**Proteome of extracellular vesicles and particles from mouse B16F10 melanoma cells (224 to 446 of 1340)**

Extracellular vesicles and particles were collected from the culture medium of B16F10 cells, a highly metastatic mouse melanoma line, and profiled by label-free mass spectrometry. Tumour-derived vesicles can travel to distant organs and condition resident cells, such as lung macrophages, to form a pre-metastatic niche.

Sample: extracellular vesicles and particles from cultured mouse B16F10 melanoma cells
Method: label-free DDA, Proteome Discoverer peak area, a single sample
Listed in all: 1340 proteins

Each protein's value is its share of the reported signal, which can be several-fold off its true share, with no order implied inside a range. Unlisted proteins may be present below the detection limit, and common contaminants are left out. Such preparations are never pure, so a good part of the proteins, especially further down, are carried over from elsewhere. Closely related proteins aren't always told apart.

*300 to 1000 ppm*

| gene name | protein name |
| --- | --- |
| Acly | ATP-citrate synthase |
| Aco1 | Cytoplasmic aconitate hydratase |
| Actn4 | Alpha-actinin-4 |
| Adam10 | Disintegrin and metalloproteinase domain-containing protein 10 |
| Adamts1 | A disintegrin and metalloproteinase with thrombospondin motifs 1 |
| Akr1b1 | Aldo-keto reductase family 1 member B1 |
| Aldob | Fructose-bisphosphate aldolase B |
| Antxr1 | Anthrax toxin receptor 1 |
| Anxa1 | Annexin A1 |
| Anxa2 | Annexin A2 |
| Arf1 | ADP-ribosylation factor 1 |
| Arf4 | ADP-ribosylation factor 4 |
| Arhgdia | Rho GDP-dissociation inhibitor 1 |
| Arl8a | ADP-ribosylation factor-like protein 8A |
| Arl8b | ADP-ribosylation factor-like protein 8B |
| Atp11a | Probable phospholipid-transporting ATPase IH |
| Atp6ap2 | Renin receptor |
| Bmpr2 | Bone morphogenetic protein receptor type-2 |
| Brox | BRO1 domain-containing protein BROX |
| Bsg | Basigin |
| C130057N11Rik | HnRNP-associated with lethal yellow |
| Ca6 | Carbonic anhydrase 6 |
| Cap1 | Adenylyl cyclase-associated protein 1 |
| Cct4 | T-complex protein 1 subunit delta |
| Cct7 | T-complex protein 1 subunit eta |
| Cct8 | T-complex protein 1 subunit theta |
| Cd2ap | CD2-associated protein |
| Cdc42 | Cell division control protein 42 homolog |
| Cdk1 | Cyclin-dependent kinase 1 |
| Cdk2 | Cyclin-dependent kinase 2 |
| Cep55 | Centrosomal protein of 55 kDa |
| Cib1 | Calcium and integrin binding 1 (Calmyrin), isoform CRA_a |
| Ckb | Creatine kinase B-type |
| Cldn25 | Claudin domain containing 1, isoform CRA_c |
| Clic1 | Chloride intracellular channel protein 1 |
| Cmip | C-Maf-inducing protein |
| Comp | Cartilage oligomeric matrix protein |
| Csnk1a1 | Casein kinase I isoform alpha |
| Csnk1g2 | Casein kinase I isoform gamma-2 |
| Csnk1g3 | Casein kinase I isoform gamma-3 |
| Ctsz | Cathepsin Z |
| Daam1 | Disheveled-associated activator of morphogenesis 1 |
| Dag1 | Dystroglycan 1 |
| Dbi | Acyl-CoA-binding protein |
| Ddr1 | Epithelial discoidin domain-containing receptor 1 |
| Ddx3x | ATP-dependent RNA helicase DDX3X |
| Dip2b | Disco-interacting protein 2 homolog B |
| Dnajc5 | DnaJ (Hsp40) homolog, subfamily C, member 5 |
| Dync1h1 | Cytoplasmic dynein 1 heavy chain 1 |
| Dynll1 | Dynein light chain 1, cytoplasmic |
| Dynll2 | Dynein light chain 2, cytoplasmic |
| Edil3 | EGF-like repeat and discoidin I-like domain-containing protein 3 |
| Eef1g | Elongation factor 1-gamma |
| Ehd2 | EH domain-containing protein 2 |
| Eif3e | Eukaryotic translation initiation factor 3 subunit E |
| Eif4a1 | Eukaryotic initiation factor 4A-I |
| Eif4a2 | Eukaryotic initiation factor 4A-II |
| Eif5a | Eukaryotic translation initiation factor 5A |
| Emb | Embigin |
| Eno3 | Beta-enolase |
| Fasn | Fatty acid synthase |
| Fat1 | Protein Fat1 |
| Fbln1 | Fibulin-1 |
| Fkbp4 | Peptidyl-prolyl cis-trans isomerase FKBP4 |
| Flna | Filamin, alpha |
| Gabarapl2 | Gamma-aminobutyric acid receptor-associated protein-like 2 |
| Gdi2 | Rab GDP dissociation inhibitor beta |
| Gja1 | Gap junction alpha-1 protein |
| Gm10020 | Ribosomal protein L15 |
| Gm10110 | Protein Gm10110 |
| Gm5093 | Protein Gm5093 |
| Gm5424 |  |
| Gm8730 | Uncharacterized protein |
| Gm9493 | Protein Gm9493 |
| Golga7 | Golgin subfamily A member 7 |
| Gpi | Glucose-6-phosphate isomerase |
| Gpm6a | Neuronal membrane glycoprotein M6-a |
| Gpr137b | Integral membrane protein GPR137B |
| Grb2 | Growth factor receptor bound protein 2 |
| H1-3 | Histone H1.3 |
| H1-4 | Histone H1.4 |
| H3c1 | Histone H3.1 |
| Hmha1 | Histocompatibility (Minor) HA-1, isoform CRA_a |
| Hnrnpa1 | Heterogeneous nuclear ribonucleoprotein A1 |
| Hnrnpa3 | Heterogeneous nuclear ribonucleoprotein A3 |
| Hnrnpk | Heterogeneous nuclear ribonucleoprotein K |
| Hnrnpu | Heterogeneous nuclear ribonucleoprotein U |
| Hras | GTPase HRas |
| Hspa13 | Heat shock 70 kDa protein 13 |
| Hvcn1 | Voltage-gated hydrogen channel 1 |
| Igsf3 | Immunoglobulin superfamily member 3 |
| Il1rap | Interleukin-1 receptor accessory protein |
| Il6st | Interleukin-6 receptor subunit beta |
| Ist1 | IST1 homolog |
| Itga5 | Integrin alpha-5 |
| Itga6 | Integrin alpha-6 |
| Itgav | Integrin alpha-V |
| Jak1 | Tyrosine-protein kinase |
| Kif23 | Kinesin-like protein KIF23 |
| Kpnb1 | Importin subunit beta-1 |
| Lamtor1 | Ragulator complex protein LAMTOR1 |
| Ldhb | L-lactate dehydrogenase B chain |
| Lgals1 | Galectin-1 |
| Lgals3bp | Galectin-3-binding protein |
| Lyn | Tyrosine-protein kinase Lyn |
| M6pr | Cation-dependent mannose-6-phosphate receptor |
| Map1lc3b | Microtubule-associated protein 1 light chain 3 beta |
| Map4k4 | Map4k4 protein |
| Marcks | Myristoylated alanine-rich C-kinase substrate |
| Mcoln3 | Mucolipin-3 |
| Mfap3 | Microfibril-associated glycoprotein 3 |
| Mink1 | Misshapen-like kinase 1 |
| Mvb12a | Multivesicular body subunit 12A |
| Myh9 | Myosin-9 |
| Myo1c | Unconventional myosin-Ic |
| Nap1l1 | Nucleosome assembly protein 1-like 1 |
| Nbr1 | Neighbor of Brca1 gene 1 |
| Nedd4 | E3 ubiquitin-protein ligase NEDD4 |
| Nme1 | Nucleoside diphosphate kinase |
| Nucb1 | Nucleobindin-1 |
| Omd | Osteomodulin |
| Oxsr1 | Serine/threonine-protein kinase OSR1 |
| Pacsin2 | Protein kinase C and casein kinase substrate in neurons protein 2 |
| Pcbp1 | Poly(rC)-binding protein 1 |
| Pcbp2 | Poly(rC)-binding protein 2 |
| Pcdhga1 | MCG133388, isoform CRA_t |
| Pcdhgc3 | Protein Pcdhga11 |
| Pdcd6 | Programmed cell death protein 6 |
| Pdia3 | Protein disulfide-isomerase A3 |
| Pgd | 6-phosphogluconate dehydrogenase, decarboxylating |
| Pi4k2a | Phosphatidylinositol 4-kinase type 2-alpha |
| Pi4k2b | Phosphatidylinositol 4-kinase type 2-beta |
| Pld3 | 5'-3' exonuclease PLD3 |
| Ppic | Peptidyl-prolyl cis-trans isomerase C |
| Ppp2ca | Serine/threonine-protein phosphatase 2A catalytic subunit alpha isoform |
| Prdx6 | Peroxiredoxin-6 |
| Prkar1a | cAMP-dependent protein kinase type I-alpha regulatory subunit |
| Psap | Sulfated glycoprotein 1 |
| Psmc1 | 26S proteasome regulatory subunit 4 |
| Psmd11 | 26S proteasome non-ATPase regulatory subunit 11 |
| Ptprf | Receptor-type tyrosine-protein phosphatase F |
| Pygb | Glycogen phosphorylase, brain form |
| Pygl | Glycogen phosphorylase, liver form |
| Rab13 | Ras-related protein Rab-13 |
| Rab27a | Ras-related protein Rab-27A |
| Rab2a | Ras-related protein Rab-2A |
| Rab31 | Ras-related protein Rab-31 |
| Rab34 | RAB34, member of RAS oncogene family |
| Racgap1 | Rac GTPase-activating protein 1 |
| Rala | Ras-related protein Ral-A |
| Ranbp1 | Ran-specific GTPase-activating protein |
| Rap1b | Ras-related protein Rap-1b |
| Rbm3 | MCG116386, isoform CRA_c |
| Rell1 | RELT-like protein 1 |
| Rhob | Rho-related GTP-binding protein RhoB |
| Rhog | Rho-related GTP-binding protein RhoG |
| Rnf130 | E3 ubiquitin-protein ligase RNF130 |
| Rpl10 | Large ribosomal subunit protein uL16 |
| Rpl12 | Large ribosomal subunit protein uL11 |
| Rpl13a | Large ribosomal subunit protein uL13 |
| Rpl27a | Large ribosomal subunit protein uL15 |
| Rpl3 | Large ribosomal subunit protein uL3 |
| Rpl31 | Large ribosomal subunit protein eL31 |
| Rpl5 | Large ribosomal subunit protein uL18 |
| Rpn1 | Dolichyl-diphosphooligosaccharide--protein glycosyltransferase subunit 1 |
| Rps10 | Small ribosomal subunit protein eS10 |
| Rps11 | Small ribosomal subunit protein uS17 |
| Rps13 | 40S ribosomal protein S13 |
| Rps14 | Small ribosomal subunit protein uS11 |
| Rps19 | Small ribosomal subunit protein eS19 |
| Rps20 | Small ribosomal subunit protein uS10 |
| Rps23 | Small ribosomal subunit protein uS12 |
| Rps25 | Small ribosomal subunit protein eS25 |
| Rps3 | Small ribosomal subunit protein uS3 |
| Rps3a | Small ribosomal subunit protein eS1 |
| Rps4x | Small ribosomal subunit protein eS4 |
| Rps6 | Small ribosomal subunit protein eS6 |
| Rps8 | Small ribosomal subunit protein eS8 |
| Rps9 | Small ribosomal subunit protein uS4 |
| Sec23ip | SEC23-interacting protein |
| Serpinh1 | Serpin H1 |
| Slc16a1 | Monocarboxylate transporter 1 |
| Slc1a4 | Neutral amino acid transporter A |
| Slc24a5 | Sodium/potassium/calcium exchanger 5 |
| Slc2a1 | Solute carrier family 2, facilitated glucose transporter member 1 |
| Slc4a7 | Anion exchange protein |
| Slc6a6 | Sodium- and chloride-dependent taurine transporter |
| Snx3 | Sorting nexin 3 |
| St13 | Hsc70-interacting protein |
| Stub1 | E3 ubiquitin-protein ligase CHIP |
| Stx4 | Syntaxin-4 |
| Stx6 | Syntaxin-6 |
| Stx8 | Syntaxin-8 |
| Tagln2 | Transgelin-2 |
| Tcp1 | T-complex protein 1 subunit alpha |
| Thbs2 | Thrombospondin-2 |
| Thbs3 | Thrombospondin-3 |
| Tm7sf3 | Transmembrane 7 superfamily member 3 |
| Tm9sf2 | Transmembrane 9 superfamily member 2 |
| Tmem106b | Transmembrane protein 106B |
| Tnik | Traf2 and NCK-interacting protein kinase |
| Tom1 | Target of Myb1 membrane trafficking protein |
| Tspan14 | Tetraspanin-14 |
| Tspan3 | Tetraspanin-3 |
| Ttyh2 | Protein tweety homolog 2 |
| Uba1 | Ubiquitin-like modifier-activating enzyme 1 |
| Ugcg | Ceramide glucosyltransferase |
| Ugp2 | UTP--glucose-1-phosphate uridylyltransferase |
| Unc5c | Netrin receptor UNC5C |
| Usp8 | Ubiquitin carboxyl-terminal hydrolase 8 |
| Vamp3 | Vesicle-associated membrane protein 3 |
| Vamp4 | Vesicle-associated membrane protein 4 |
| Vat1 | Synaptic vesicle membrane protein VAT-1 homolog |
| Vim | Vimentin |
| Vps37b | Vacuolar protein sorting-associated protein 37B |
| Vps4a | Vacuolar protein sorting-associated protein 4A |
| Vta1 | Vacuolar protein sorting-associated protein VTA1 homolog |
| Vti1b | Vesicle transport through interaction with t-SNAREs homolog 1B |
| Wbp2 | WW domain-binding protein 2 |
| Wdr1 | WD repeat-containing protein 1 |
| Wwp2 | NEDD4-like E3 ubiquitin-protein ligase WWP2 |

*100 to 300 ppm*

| gene name | protein |
| --- | --- |
| Dnajc7 | DnaJ homolog subfamily C member 7 |
| Plod1 | Procollagen-lysine,2-oxoglutarate 5-dioxygenase 1 |